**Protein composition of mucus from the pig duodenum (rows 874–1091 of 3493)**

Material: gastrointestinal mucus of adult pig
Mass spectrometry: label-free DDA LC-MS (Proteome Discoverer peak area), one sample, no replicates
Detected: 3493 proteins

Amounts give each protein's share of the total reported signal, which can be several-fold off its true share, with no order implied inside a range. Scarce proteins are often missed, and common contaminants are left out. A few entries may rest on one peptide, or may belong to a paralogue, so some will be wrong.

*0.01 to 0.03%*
ABCC3 – ATP binding cassette subfamily C member 3
ABCG2 – Broad substrate-specificity ATP-binding cassette transporter ABCG2
ACAT2 – Acetyl-CoA acetyltransferase 2
ACLY – ATP-citrate synthase
ACOT4 – Acyl-CoA thioesterase 4
ACOT7 – Acyl-CoA thioesterase 7
ACOX1 – Acyl-coenzyme A oxidase
AGPS – Alkylglycerone phosphate synthase
AIMP1 – Aminoacyl tRNA synthetase complex interacting multifunctional protein 1
AIMP2 – Uncharacterized protein
ALDH1A3 – Aldehyde dehydrogenase 1 family member A3
ANP32B – Uncharacterized protein
AP1M2 – AP-1 complex subunit mu-2
APEH – Acylamino-acid-releasing enzyme
ARFGAP3 – ADP ribosylation factor GTPase activating protein 3
ARHGAP1 – Rho GTPase activating protein 1
ATL3 – Atlastin GTPase 3
ATP2A1 – Calcium-transporting ATPase
ATP5F1D – ATP synthase subunit delta, mitochondrial
ATP6V1B2 – Vacuolar proton pump subunit B
BANF1 – Barrier to autointegration factor 1
BDH1 – 3-hydroxybutyrate dehydrogenase 1
BPI – Bactericidal permeability increasing protein
BPNT1 – 3'(2'), 5'-bisphosphate nucleotidase 1
BRI3BP – BRI3 binding protein
C11orf54 – Chromosome 11 open reading frame 54
C6orf132 – Chromosome 6 open reading frame 132
CALU – Calumenin
CAPN2 – Calpain-2 catalytic subunit
CAPZA2 – F-actin-capping protein subunit alpha-2
CASP3 – Caspase-3
CD2AP – CD2-associated protein
CDH1 – Uncharacterized protein
CENPV – Centromere protein V
CFL2 – Cofilin-2
CHCHD3 – Coiled-coil-helix-coiled-coil-helix domain containing 3
CHCHD6 – MICOS complex subunit
CHID1 – Chitinase domain containing 1
CHMP2A – Charged multivesicular body protein 2A
CKAP4 – Uncharacterized protein
CP – Ceruloplasmin
CSNK1A1 – Casein kinase I isoform alpha
DARS – Aspartyl-tRNA synthetase
DCPS – m7GpppX diphosphatase
DCTN2 – Dynactin subunit 2
DDAH1 – Dimethylarginine dimethylaminohydrolase 1
DDX1 – DEAD-box helicase 1
DDX17 – DEAD-box helicase 17
DDX21 – DEAD (Asp-Glu-Ala-Asp) box helicase 21
DDX5 – DEAD-box helicase 5
DHDH – Trans-1,2-dihydrobenzene-1,2-diol dehydrogenase
DHX15 – Pre-mRNA-splicing factor ATP-dependent RNA helicase DHX15
DPYSL2 – Dihydropyrimidinase like 2
DYNC1I2 – WD_REPEATS_REGION domain-containing protein
DYNLRB1 – Dynein light chain roadblock
ECHDC2 – Enoyl-CoA hydratase domain containing 2
EFHD2 – Uncharacterized protein
EIF2S1 – Eukaryotic translation initiation factor 2 subunit 1
EIF3J – Eukaryotic translation initiation factor 3 subunit J
EIF3K – Eukaryotic translation initiation factor 3 subunit K
EIF3L – Eukaryotic translation initiation factor 3 subunit L
EIF4B – Eukaryotic translation initiation factor 4B
ERH – Enhancer of rudimentary homolog
ERLIN2 – ER lipid raft associated 2
ERP44 – Uncharacterized protein
FABP5 – FABP domain-containing protein
FAM234A – Family with sequence similarity 234 member A
FAM83H – Family with sequence similarity 83 member H
FGB – Fibrinogen beta chain
FKBP2 – Uncharacterized protein
FMC1-LUC7L2 – FMC1-LUC7L2 readthrough
FSCN1 – Fascin
FUNDC1 – FUN14 domain containing 1
G6PD – Glucose-6-phosphate dehydrogenase
GALNT7 – Polypeptide N-acetylgalactosaminyltransferase
GCLC – Glutamate--cysteine ligase catalytic subunit isoform X3
GMFB – Glia maturation factor
GRB2 – Growth factor receptor bound protein 2
GUK1 – Guanylate kinase
GZMH – Peptidase S1 domain-containing protein
H6PD – Hexose-6-phosphate dehydrogenase/glucose 1-dehydrogenase
HACD3 – Very-long-chain (3R)-3-hydroxyacyl-CoA dehydratase
HARS – Histidyl-tRNA synthetase
HM13 – Histocompatibility minor 13
HMGCS1 – 3-hydroxy-3-methylglutaryl-CoA synthase 1
HNRNPH3 – Heterogeneous nuclear ribonucleoprotein H3
HP – Haptoglobin
HSDL2 – Hydroxysteroid dehydrogenase like 2
HSPH1 – Heat shock protein 105 kDa isoform 1
IDH3B – Isocitrate dehydrogenase
ITGA6 – Integrin subunit alpha 6
ITGB4 – Integrin subunit beta 4
ITIH2 – Inter-alpha-trypsin inhibitor heavy chain H2
KTN1 – Kinectin 1
LAMP1 – Uncharacterized protein
LARS – Leucyl-tRNA synthetase
LGALS1 – Galectin
LLGL2 – LLGL scribble cell polarity complex component 2
LMO7 – LIM domain 7
LOC100157017 – Uncharacterized protein
LOC100515741 – UDP-glucuronosyltransferase
LOC100623255 – UDP-glucuronosyltransferase
LOC100626015 – Uncharacterized protein
LOC110257570 – TRPM8 channel-associated factor 2 isoform X1
LOC110258364 – Cysteine-rich protein 1
LSM3 – U6 snRNA-associated Sm-like protein LSm3
LSM4 – LSM4 homolog, U6 small nuclear RNA and mRNA degradation associated
LUC7L3 – LUC7 like 3 pre-mRNA splicing factor
LYN – Tyrosine-protein kinase
LYPD8 – Ly6/PLAUR domain-containing protein 8 preproprotein
MISP – Mitotic spindle positioning
MOB1A – MOB kinase activator 1A
MOGAT2 – Monoacylglycerol O-acyltransferase 2
MPDU1 – Mannose-P-dolichol utilization defect 1 protein isoform 1
MRPL30 – 39S ribosomal protein L30, mitochondrial
MRPL9 – Mitochondrial ribosomal protein L9
MRPS12 – 28S ribosomal protein S12, mitochondrial
MRPS30 – 39S ribosomal protein S30, mitochondrial
MT-CO3 – Cytochrome c oxidase subunit 3
MTAP – S-methyl-5'-thioadenosine phosphorylase
MTX2 – Metaxin-2
MYL9 – Myosin regulatory light polypeptide 9
MYLK – Myosin light chain kinase, smooth muscle
NAGK – N-acetylglucosamine kinase
NARS – Asparaginyl-tRNA synthetase
NASP – Nuclear autoantigenic sperm protein
NAXD – ATP-dependent (S)-NAD(P)H-hydrate dehydratase
NDUFS8 – NADH:ubiquinone oxidoreductase core subunit S8
NDUFV3 – Uncharacterized protein
NIBAN2 – Niban apoptosis regulator 2
NUCB1 – Nucleobindin 1
NUDT21 – Cleavage and polyadenylation specificity factor subunit 5
NUMA1 – Nuclear mitotic apparatus protein 1
ORM1 – Alpha-1-acid glycoprotein
P15982 – SLA class II histocompatibility antigen, DQ haplotype C beta chain
P15983 – SLA class II histocompatibility antigen, DQ haplotype D beta chain
PAPSS1 – 3'-phosphoadenosine 5'-phosphosulfate synthase 1
PGM3 – Phosphoacetylglucosamine mutase
PKP3 – Plakophilin 3
PLAA – Phospholipase A2 activating protein
PLCB3 – 1-phosphatidylinositol 4,5-bisphosphate phosphodiesterase
PMM2 – Uncharacterized protein
PNP – Purine nucleoside phosphorylase
PPP1R7 – Uncharacterized protein
PPP6C – Serine/threonine-protein phosphatase
PRKCI – Protein kinase C
PRPF8 – Pre-mRNA processing factor 8
PSMA1 – Proteasome subunit alpha type
PSMA8 – Proteasome subunit alpha type
PSMC5 – 26S proteasome regulatory subunit 8
PSMC6 – Proteasome 26S subunit, ATPase 6
PSMD3 – Proteasome 26S subunit, non-ATPase 3
PTGR1 – Prostaglandin reductase 1
PTPN6 – Protein tyrosine phosphatase non-receptor type 6
QDPR – Dihydropteridine reductase
RBM14 – RNA binding motif protein 14
RBM25 – RNA binding motif protein 25
RETSAT – All-trans-retinol 13,14-reductase
RPL39 – Uncharacterized protein
RPS6KA1 – Ribosomal protein S6 kinase
RPS6KA3 – Ribosomal protein S6 kinase A3
RTN4 – Reticulon 4
RUVBL1 – RuvB-like helicase
RUVBL2 – RuvB like AAA ATPase 2
SARNP – SAP domain-containing ribonucleoprotein
SCARB2 – Scavenger receptor class B member 2
SELENOT – Selenoprotein T
SEPTIN9 – Septin 9
SF3B1 – Splicing factor 3b subunit 1
SH3GLB2 – SH3 domain containing GRB2 like, endophilin B2
SHMT1 – Serine hydroxymethyltransferase 1
SHMT2 – Serine hydroxymethyltransferase 2
SI – Sucrase-isomaltase, intestinal
SLA-DQB1 – Uncharacterized protein
SLC12A2 – Solute carrier family 12 member 2
SLC16A1 – Monocarboxylate transporter 1
SLC22A18 – Solute carrier family 22 member 18
SLC40A1 – Solute carrier family 40 protein
SLC4A4 – Anion exchange protein
SNX2 – Sorting nexin 2
SP3 – Sp3 transcription factor
SPATS2L – Spermatogenesis associated serine rich 2 like
SPCS2 – Signal peptidase complex subunit 2
SPCS3 – Signal peptidase complex subunit 3
SPTBN2 – Spectrin beta chain, non-erythrocytic 2 isoform X2
SRI – Sorcin
SRPRA – SRP receptor subunit alpha
SRPRB – SRP receptor subunit beta
SRSF2 – Serine/arginine-rich splicing factor 2
ST13 – ST13 Hsp70 interacting protein
STT3A – STT3 oligosaccharyltransferase complex catalytic subunit A
STT3B – STT3 oligosaccharyltransferase complex catalytic subunit B
SULT1B1 – Sulfotransferase
SUMO2 – Small ubiquitin-related modifier 2
SURF4 – Surfeit 4
TAP1 – Transporter 1, ATP binding cassette subfamily B member
TAP2 – Uncharacterized protein
TCERG1 – Transcription elongation regulator 1
TES – Testin
TFAM – Transcription factor A, mitochondrial
TFG – Trafficking from ER to golgi regulator
TMA7 – Translation machinery associated 7 homolog
TMBIM6 – Bax inhibitor 1
TMX1 – Thioredoxin-related transmembrane protein 1
TOP1 – DNA topoisomerase I
TPT1 – Translationally-controlled tumor protein
TRIM25 – Tripartite motif containing 25
TRIM31 – Uncharacterized protein
TSFM – Ts translation elongation factor, mitochondrial
TWF1 – Twinfilin actin binding protein 1
TXNL1 – Thioredoxin like 1
UBE2D3 – Ubiquitin-conjugating enzyme E2 D3 isoform 1
UPF1 – UPF1 RNA helicase and ATPase
UQCRQ – Ubiquinol-cytochrome c reductase complex III subunit VII
VPS35 – Vacuolar protein sorting-associated protein 35
WARS – Tryptophan--tRNA ligase, cytoplasmic
XPO1 – Exportin 1
YARS – Tyrosine--tRNA ligase